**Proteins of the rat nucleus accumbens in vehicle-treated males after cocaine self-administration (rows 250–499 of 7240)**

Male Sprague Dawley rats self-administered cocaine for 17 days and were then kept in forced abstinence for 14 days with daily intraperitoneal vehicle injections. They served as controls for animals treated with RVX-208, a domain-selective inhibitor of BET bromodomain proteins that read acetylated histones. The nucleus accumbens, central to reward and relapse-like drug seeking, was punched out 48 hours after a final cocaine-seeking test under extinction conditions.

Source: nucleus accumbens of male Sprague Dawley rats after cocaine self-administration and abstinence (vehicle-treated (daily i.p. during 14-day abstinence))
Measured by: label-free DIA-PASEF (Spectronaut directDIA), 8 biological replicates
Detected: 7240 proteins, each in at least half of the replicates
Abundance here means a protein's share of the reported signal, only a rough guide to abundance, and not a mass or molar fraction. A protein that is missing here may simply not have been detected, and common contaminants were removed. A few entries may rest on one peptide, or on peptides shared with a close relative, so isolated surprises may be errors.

Tomm70, Mitochondrial import receptor subunit TOM70 [Q75Q39] [540 ppm]
Smpd3, sphingomyelin phosphodiesterase [D4A8L3] [540 ppm]
Mt-atp8, ATP synthase F(0) complex subunit 8 [P11608] [530 ppm]
Dlat, Dihydrolipoyllysine-residue acetyltransferase component of pyruvate dehydrogenase complex, mitochondrial [P08461] [530 ppm]
Lonp1, Lon protease homolog, mitochondrial [Q924S5] [530 ppm]
Idh3B, Isocitrate dehydrogenase [NAD] subunit beta, mitochondrial [Q68FX0] [520 ppm]
Phb1, Prohibitin 1 [P67779] [520 ppm]
Dlst, Dihydrolipoyllysine-residue succinyltransferase component of 2-oxoglutarate dehydrogenase complex, mitochondrial [G3V6P2] [520 ppm]
Ogdh, 2-oxoglutarate dehydrogenase complex component E1 [A0A8L2R156] [520 ppm]
Hnrnpk, Heterogeneous nuclear ribonucleoprotein K [P61980] [510 ppm]
Ndufa5, NADH dehydrogenase [ubiquinone] 1 alpha subcomplex subunit 5 [Q63362] [510 ppm]
Phf24, PHD finger protein 24 [A0A8I6GMB9] [510 ppm]
Akap5, A-kinase anchoring protein 5 [F1LPP6] [510 ppm]
Vdac3, Non-selective voltage-gated ion channel VDAC3 [Q9R1Z0] [510 ppm]
Map6, Microtubule-associated protein 6 [Q63560] [510 ppm]
Atp2b1, Calcium-transporting ATPase [A0A8L2QSH6] [510 ppm]
Slc25a22, Mitochondrial glutamate carrier 1 [A0A0G2K5L2] [510 ppm]
Atp1a1, Sodium/potassium-transporting ATPase subunit alpha-1 [P06685] [510 ppm]
Dnm2, Dynamin-2 [P39052] [510 ppm]
Ezr, Ezrin [P31977] [500 ppm]
Xpo7, Exportin 7 [A0A0G2JWA3] [500 ppm]
Napb, Beta-soluble NSF attachment protein [P85969] [500 ppm]
Sirt2, NAD-dependent protein deacetylase [A0A8L2UN46] [500 ppm]
Sh3bgrl3, SH3 domain-binding glutamic acid-rich-like protein 3 [B2RZ27] [500 ppm]
Ptprd, protein-tyrosine-phosphatase [A0A8I6A1V1] [500 ppm]
Add1, Alpha-adducin [Q63028] [500 ppm]
Ap1b1, AP complex subunit beta [A0A0G2K2V2] [490 ppm]
Prdx3, Thioredoxin-dependent peroxide reductase, mitochondrial [A0A8I5ZMG4] [490 ppm]
Tpm3, Tropomyosin alpha-3 chain [Q63610] [490 ppm]
Ndufa8, NADH dehydrogenase [ubiquinone] 1 alpha subcomplex subunit 8 [A0A0G2JVL6] [490 ppm]
Ndufa6, NADH dehydrogenase [ubiquinone] 1 alpha subcomplex subunit 6 [D4A3V2] [490 ppm]
Lrrc7, Leucine-rich repeat-containing protein 7 [P70587] [490 ppm]
Cap2, Adenylyl cyclase-associated protein 2 [P52481] [490 ppm]
Eef1g, Elongation factor 1-gamma [Q68FR6] [490 ppm]
Prkcz, Protein kinase C zeta type [P09217] [490 ppm]
Hnrnpd, Heterogeneous nuclear ribonucleoprotein D0 [Q9JJ54] [480 ppm]
Gnai1, Guanine nucleotide-binding protein G(i) subunit alpha-1 [P10824] [480 ppm]
Igbp1, Immunoglobulin-binding protein 1 [O08836] [480 ppm]
Gm56451, Predicted gene, 56451 [A0A8I6GKJ7] [480 ppm]
Calr, Calreticulin [P18418] [480 ppm]
Rtn3, Reticulon-3 [Q6RJR6] [480 ppm]
Phb2, Prohibitin-2 [Q5XIH7] [480 ppm]
Septin3, Neuronal-specific septin-3 [Q9WU34] [480 ppm]
Gstm2, Glutathione S-transferase Mu 2 [P08010] [470 ppm]
Ndufs1, NADH-ubiquinone oxidoreductase 75 kDa subunit, mitochondrial [Q66HF1] [470 ppm]
Chl1, Cell adhesion molecule L1-like [A0A8I5Y8T8] [470 ppm]
Sbds, Ribosome maturation protein SBDS [Q5RK30] [470 ppm]
Atp6v1h, V-type proton ATPase subunit H [A0A8I6ACJ2] [470 ppm]
Rab2a, Ras-related protein Rab-2A [A0A8I6A522] [470 ppm]
Ndufs2, NADH dehydrogenase [ubiquinone] iron-sulfur protein 2, mitochondrial [Q641Y2] [470 ppm]
P56571, ES1 protein homolog, mitochondrial [470 ppm]
Pde1b, Dual specificity calcium/calmodulin-dependent 3',5'-cyclic nucleotide phosphodiesterase 1B [Q01066] [470 ppm]
Ap2s1, AP-2 complex subunit sigma [P62744] [460 ppm]
Snx27, Sorting nexin 27 [G3V8U4] [460 ppm]
Phgdh, D-3-phosphoglycerate dehydrogenase [O08651] [460 ppm]
Syp, Synaptophysin [P07825] [460 ppm]
Mapre3, Microtubule-associated protein RP/EB family member 3 [Q5XIT1] [460 ppm]
H2ac18, Histone H2A type 2-A [P0CC09] [460 ppm]
Ndufv2, NADH dehydrogenase [ubiquinone] flavoprotein 2, mitochondrial [P19234] [460 ppm]
Rab3a, Ras-related protein Rab-3A [P63012] [450 ppm]
Ntm, Neurotrimin [A0A8I6AE09] [450 ppm]
Clec20a, C-type lectin domain containing 20A [A0A8I6A2H2] [450 ppm]
Aldh5a1, Succinate-semialdehyde dehydrogenase, mitochondrial [A0A8I5ZLJ2] [450 ppm]
Nlgn3, Neuroligin-3 [Q62889] [450 ppm]
Prkacb, cAMP-dependent protein kinase catalytic subunit beta [P68182] [450 ppm]
Glcci1, Glucocorticoid induced 1 [A0A8I6ACU6] [450 ppm]
Pfkm, ATP-dependent 6-phosphofructokinase [A0A0G2KBC7] [450 ppm]
Ndrg2, Protein NDRG2 [Q8VBU2] [450 ppm]
Glg1, Golgi apparatus protein 1 [G3V8G5] [450 ppm]
Ppp1cb, Serine/threonine-protein phosphatase PP1-beta catalytic subunit [P62142] [440 ppm]
Atp6v1c1, V-type proton ATPase subunit C 1 [Q5FVI6] [440 ppm]
Map1lc3b, Microtubule-associated protein 1 light chain 3 beta [Q62625] [440 ppm]
Syngr1, Synaptogyrin-1 [Q62876] [440 ppm]
Me3, Malic enzyme [A0A8I6AK15] [440 ppm]
Fbxo30, F-box only protein 30 [Q5XI67] [440 ppm]
Ncan, Neurocan core protein [P55067] [440 ppm]
Camkv, CaM kinase-like vesicle-associated protein [A0A0G2K1R5] [430 ppm]
Ncl, Nucleolin [P13383] [430 ppm]
Cox5b, Cytochrome c oxidase subunit 5B, mitochondrial [P12075] [430 ppm]
Omg, Oligodendrocyte-myelin glycoprotein [F7EYB9] [430 ppm]
Plxnb2, Plexin B2 [A0A0G2K2Y9] [430 ppm]
Atp1b2, Sodium/potassium-transporting ATPase subunit beta-2 [P13638] [430 ppm]
Vapa, Vesicle-associated membrane protein-associated protein A [Q9Z270] [430 ppm]
Actbl2, Actin, beta-like 2 [D3ZRN3] [430 ppm]
Gpm6b, Glycoprotein m6b [A0A0G2JZB8] [430 ppm]
Rcor1, REST corepressor 1 [M0R3J8] [430 ppm]
ENSRNOG00000069813, Guanine nucleotide-binding protein G(I)/G(S)/G(T) subunit beta-1 [A0A8I6A9K0] [420 ppm]
Lsamp, Limbic system-associated membrane protein [Q62813] [420 ppm]
Gng7, Guanine nucleotide-binding protein G(I)/G(S)/G(O) subunit gamma-7 [P43425] [420 ppm]
Tmed4, Transmembrane p24 trafficking protein 4 [G3V6N2] [420 ppm]
Ttr, Transthyretin [P02767] [420 ppm]
Hpcal4, Hippocalcin-like protein 4 [P35332] [420 ppm]
Pura, Purine rich element binding protein A [A0A8I5YBE8] [420 ppm]
Ndufs5, NADH dehydrogenase [ubiquinone] iron-sulfur protein 5 [B5DEL8] [420 ppm]
Slc8a2, Sodium/calcium exchanger 2 [P48768] [420 ppm]
Cct5, T-complex protein 1 subunit epsilon [Q68FQ0] [420 ppm]
Atp2a2, Sarcoplasmic/endoplasmic reticulum calcium ATPase 2 [P11507] [410 ppm]
Dst, Dystonin [A0A8I5ZQD4] [410 ppm]
Cdc42bpb, Serine/threonine-protein kinase MRCK beta [Q7TT49] [410 ppm]
Fh, Fumarate hydratase, mitochondrial [P14408] [410 ppm]
Tmcc3, Transmembrane and coiled-coil domain family 3 [A0A0G2K8Y7] [410 ppm]
Taldo1, Transaldolase [Q9EQS0] [400 ppm]
Fscn1, Fascin [A0A8I6AK10] [400 ppm]
Atp4a, Potassium-transporting ATPase alpha chain 1 [P09626] [400 ppm]
Sirpa, Tyrosine-protein phosphatase non-receptor type substrate 1 [P97710] [400 ppm]
Dpysl5, Dihydropyrimidinase-related protein 5 [Q9JHU0] [400 ppm]
Ptprz1, Receptor-type tyrosine-protein phosphatase zeta [Q62656] [400 ppm]
Septin8, Septin [A0A0G2K7G7] [400 ppm]
Aacs, Acetoacetyl-CoA synthetase [Q9JMI1] [400 ppm]
Cyb5r3, NADH-cytochrome b5 reductase 3 [P20070] [390 ppm]
Gda, Guanine deaminase [Q9WTT6] [390 ppm]
Slc3a2, Amino acid transporter heavy chain SLC3A2 [Q794F9] [390 ppm]
Camk2d, Calcium/calmodulin-dependent protein kinase type II subunit delta [P15791] [390 ppm]
Ube2v2, Ubiquitin-conjugating enzyme E2 variant 2 [Q7M767] [390 ppm]
Sptbn2, Spectrin beta chain, non-erythrocytic 2 [Q9QWN8] [390 ppm]
Pfn1, Profilin-1 [P62963] [390 ppm]
Tceal5, Transcription elongation factor A like 5 [M0RDJ7] [390 ppm]
Akr1b1, Aldo-keto reductase family 1 member B1 [P07943] [390 ppm]
Mal2, MAL2A [Q7TPB7] [390 ppm]
Tpm1, Tropomyosin alpha-1 chain [Q6AZ25] [390 ppm]
Uqcrc1, Cytochrome b-c1 complex subunit 1, mitochondrial [Q68FY0] [390 ppm]
Rap1a, Ras-related protein Rap-1A [P62836] [390 ppm]
Tnr, Tenascin R [F1LQ63] [390 ppm]
H3f3a-ps9, H3.3 histone A, pseudogene 9 [A0A8I6G2H8] [390 ppm]
Col2a1, Collagen alpha-1(II) chain [P05539] [380 ppm]
Nptn, Neuroplastin [P97546] [380 ppm]
Tf, Serotransferrin [P12346] [380 ppm]
Ocrl, Inositol polyphosphate 5-phosphatase OCRL [D3ZGS3] [380 ppm]
Ptges3, Prostaglandin E synthase 3 [P83868] [380 ppm]
Iars1, isoleucine--tRNA ligase [F1LS86] [380 ppm]
Ppp2ca, Serine/threonine-protein phosphatase 2A catalytic subunit alpha isoform [P63331] [380 ppm]
Ube2n, Ubiquitin-conjugating enzyme E2 N [Q9EQX9] [380 ppm]
Ak1, Adenylate kinase isoenzyme 1 [P39069] [380 ppm]
Rab11a, Ras-related protein Rab-11A [P62494] [370 ppm]
Tkt, Transketolase [P50137] [370 ppm]
Lancl1, Glutathione S-transferase LANCL1 [Q9QX69] [370 ppm]
Palm, Paralemmin-1 [Q920Q0] [370 ppm]
Rhoc, Rho-related GTP-binding protein RhoC [B2RYP0] [370 ppm]
Rpl19, Large ribosomal subunit protein eL19 [P84100] [370 ppm]
Cep170, Centrosomal protein 170 [D3ZET9] [370 ppm]
Uqcr10, Complex III subunit 9 [B2RYX1] [370 ppm]
Phyhip, Phytanoyl-CoA hydroxylase-interacting protein [Q568Z9] [370 ppm]
Nckipsd, NCK interacting protein with SH3 domain [D3ZWX4] [370 ppm]
Ndufs6, NADH:ubiquinone oxidoreductase subunit S6-like 1 [M0RAX2] [370 ppm]
Gtf3c4, General transcription factor IIIC subunit 4 [A0A8I6AGY8] [370 ppm]
Apoe, Apolipoprotein E [P02650] [370 ppm]
Canx, Calnexin [P35565] [370 ppm]
Actr3, Actin-related protein 3 [Q4V7C7] [360 ppm]
Uqcrb, Cytochrome b-c1 complex subunit 7 [B2RYS2] [360 ppm]
Mt-nd5, NADH-ubiquinone oxidoreductase chain 5 [P11661] [360 ppm]
Sdha, Succinate dehydrogenase [ubiquinone] flavoprotein subunit, mitochondrial [Q920L2] [360 ppm]
Vsnl1, Visinin-like protein 1 [P62762] [360 ppm]
Acat1, Acetyl-CoA acetyltransferase, mitochondrial [P17764] [360 ppm]
AABR07016623.1, Large ribosomal subunit protein eL28 [D3ZEI0] [360 ppm]
Sccpdh, Saccharopine dehydrogenase-like oxidoreductase [Q6AY30] [360 ppm]
Dbn1, Drebrin [Q07266] [360 ppm]
Cbr1l1, Carbonyl reductase (NADPH) [A0A0G2JSV2] [360 ppm]
Eif4a1, Eukaryotic initiation factor 4A-I [F7F7A6] [360 ppm]
Cox7a2l, Cytochrome c oxidase subunit 7A2 like [A0A8I6GHX2] [360 ppm]
Rps11, Small ribosomal subunit protein uS17 [P62282] [360 ppm]
Pi4ka, 1-phosphatidylinositol 4-kinase [A0A140TAJ5] [360 ppm]
Cyfip1, Cytoplasmic FMR1-interacting protein [D4A8H8] [350 ppm]
Map1b, Microtubule-associated protein 1B [P15205] [350 ppm]
Vim, Vimentin [P31000] [350 ppm]
Sdhb, Succinate dehydrogenase [ubiquinone] iron-sulfur subunit, mitochondrial [P21913] [350 ppm]
Fkbp4, Peptidyl-prolyl cis-trans isomerase FKBP4 [Q9QVC8] [350 ppm]
Sfxn3, Sideroflexin-3 [Q9JHY2] [350 ppm]
Cand1, Cullin-associated NEDD8-dissociated protein 1 [P97536] [350 ppm]
Gad2, Glutamate decarboxylase 2 [Q05683] [350 ppm]
Septin6, Septin [A0A0U1RRT8] [350 ppm]
Septin9, Septin 9 [A0A8I6GM30] [350 ppm]
Arfgef3, ARFGEF family member 3 [A0A8I5ZMK5] [350 ppm]
Pitpna, Phosphatidylinositol transfer protein alpha isoform [P16446] [350 ppm]
Epb41l1, Erythrocyte membrane protein band 4.1-like 1 [A0A0G2K0F3] [350 ppm]
Lamc1, Laminin subunit gamma 1 [F1MAA7] [340 ppm]
Ndufa2, NADH dehydrogenase [ubiquinone] 1 alpha subcomplex subunit 2 [D3ZS58] [340 ppm]
Ndufb9, NADH dehydrogenase [ubiquinone] 1 beta subcomplex subunit 9 [B2RYW3] [340 ppm]
Rab5a, small monomeric GTPase [A0A8I5ZS76] [340 ppm]
Hspa4, Heat shock 70 kDa protein 4 [F1LRV4] [340 ppm]
Rab1A, Ras-related protein Rab-1A [Q6NYB7] [340 ppm]
Prdx1, Peroxiredoxin-1 [Q63716] [340 ppm]
Map2k1, Dual specificity mitogen-activated protein kinase kinase 1 [Q01986] [340 ppm]
Atp6ap1, ATPase H+ transporting accessory protein 1 [A0A8I6AD46] [340 ppm]
Dld, Dihydrolipoyl dehydrogenase, mitochondrial [Q6P6R2] [340 ppm]
Myh7, Myosin-7 [G3V8B0] [340 ppm]
Elp4, Elongator complex protein 4 [A0A8I6A5H6] [340 ppm]
Atp5mg, ATP synthase F(0) complex subunit g, mitochondrial [Q6PDU7] [340 ppm]
Septin11, Septin-11 [B3GNI6] [340 ppm]
Baiap2, BAR/IMD domain-containing adapter protein 2 [Q6GMN2] [340 ppm]
Ube3b, Ubiquitin protein ligase E3B [A0A0G2K0E7] [340 ppm]
Gstm7, Glutathione S-transferase Mu 7 [P08009] [330 ppm]
Ndufa9, NADH dehydrogenase [ubiquinone] 1 alpha subcomplex subunit 9, mitochondrial [Q5BK63] [330 ppm]
Pgk1l1, Phosphoglycerate kinase [M0R6Y8] [330 ppm]
Usp5, Ubiquitin carboxyl-terminal hydrolase [D3ZVQ0] [330 ppm]
Napa, Alpha-soluble NSF attachment protein [P54921] [330 ppm]
Map2k4, mitogen-activated protein kinase kinase [F1LP57] [330 ppm]
Ndufs3, NADH dehydrogenase [ubiquinone] iron-sulfur protein 3, mitochondrial [D3ZG43] [330 ppm]
Hspa9, Stress-70 protein, mitochondrial [P48721] [330 ppm]
Hsd17b10, 3-hydroxyacyl-CoA dehydrogenase type-2 [O70351] [330 ppm]
Dctn2, Dynactin subunit 2 [Q6AYH5] [330 ppm]
Phyhipl, Phytanoyl-CoA hydroxylase-interacting protein-like [Q6AYN4] [330 ppm]
Sdc2, Syndecan-2 [P34900] [330 ppm]
Nme1, Nucleoside diphosphate kinase A [Q05982] [330 ppm]
Impact, Protein IMPACT [Q5GFD9] [330 ppm]
Ola1, Obg-like ATPase 1 [A0JPJ7] [330 ppm]
Hdlbp, High density lipoprotein binding protein [A6JR01] [330 ppm]
Ap2a1, AP-2 complex subunit alpha [A0A8I5ZVC3] [330 ppm]
Tpm1, Tropomyosin alpha-1 chain [A0A8J8YA57] [330 ppm]
Hprt1, Hypoxanthine-guanine phosphoribosyltransferase [P27605] [330 ppm]
Synj1, phosphoinositide 5-phosphatase [A0A8L2QTB1] [320 ppm]
Ptms, Parathymosin [A0A8L2R1R3] [320 ppm]
Tmem30a, Cell cycle control protein [A0A0G2JXG3] [320 ppm]
Cyp2ac1, Cytochrome P450 [F1LXA4] [320 ppm]
Atp5mk, ATP synthase F(0) complex subunit k, mitochondrial [Q9JJW3] [320 ppm]
Trim2, Tripartite motif-containing protein 2 [D3ZQG6] [320 ppm]
Fus, Fus RNA binding protein [Q5PQK2] [320 ppm]
Hmgcs1, Hydroxymethylglutaryl-CoA synthase, cytoplasmic [P17425] [320 ppm]
Arpc4, Actin-related protein 2/3 complex subunit 4 [A0A8I6ALX8] [320 ppm]
Abcb6, ATP-binding cassette sub-family B member 6 [O70595] [320 ppm]
Gsta3, Glutathione S-transferase alpha-3 [P04904] [320 ppm]
Pygm, Alpha-1,4 glucan phosphorylase [G3V8V3] [320 ppm]
Ctbp1, C-terminal binding protein 1 [A0A0H2UI20] [320 ppm]
Ift25, Intraflagellar transport 25 [A0A0G2K664] [320 ppm]
Ndufa10, NADH dehydrogenase [ubiquinone] 1 alpha subcomplex subunit 10, mitochondrial [Q561S0] [320 ppm]
Mobp, Myelin-associated oligodendrocyte basic protein [Q63327] [320 ppm]
Gmfb, Glia maturation factor beta [Q63228] [320 ppm]
Gpd1, Glycerol-3-phosphate dehydrogenase [NAD(+)], cytoplasmic [O35077] [320 ppm]
Cacna2d1, Voltage-dependent calcium channel subunit alpha-2/delta-1 [P54290] [320 ppm]
Cds2, Phosphatidate cytidylyltransferase [G3V8W2] [310 ppm]
Iqsec2, IQ motif and Sec7 domain ArfGEF 2 [A0A8I6GKX8] [310 ppm]
Ppp2cb, Serine/threonine-protein phosphatase 2A catalytic subunit beta isoform [P62716] [310 ppm]
Acot7, Cytosolic acyl coenzyme A thioester hydrolase [Q64559] [310 ppm]
Npm1, Nucleophosmin [P13084] [310 ppm]
Dgkz, Diacylglycerol kinase [A0A8I6GM44] [310 ppm]
Psmc2, 26S proteasome regulatory subunit 7 [G3V7L6] [310 ppm]
Cox6a1, Cytochrome c oxidase subunit 6A1, mitochondrial [P10818] [310 ppm]
Suclg1, Succinate--CoA ligase [ADP/GDP-forming] subunit alpha, mitochondrial [P13086] [310 ppm]
Ppfia2, PTPRF interacting protein alpha 2 [A0A8I6AK94] [310 ppm]
Pin1, peptidylprolyl isomerase [A0A8I6GJ67] [310 ppm]
Actr1b, Actin related protein 1B [A0A8I6AKZ9] [310 ppm]
Hspa5, Endoplasmic reticulum chaperone BiP [P06761] [310 ppm]
Rhob, Rho-related GTP-binding protein RhoB [P62747] [310 ppm]
Afg3l2, AFG3 like matrix AAA peptidase subunit 2 [F1LN92] [310 ppm]
Vat1, Synaptic vesicle membrane protein VAT-1 homolog [Q3MIE4] [310 ppm]
Efhd2, EF-hand domain-containing protein D2 [Q4FZY0] [310 ppm]
Mag, Myelin-associated glycoprotein [P07722] [310 ppm]
Cct8, T-complex protein 1 subunit theta [D4ACB8] [310 ppm]
Hspa4l, Heat shock protein family A (Hsp70) member 4 like [F7F2F3] [310 ppm]
Maob, Amine oxidase [flavin-containing] B [P19643] [310 ppm]
Kcnn3, Small conductance calcium-activated potassium channel protein 3 [P70605] [310 ppm]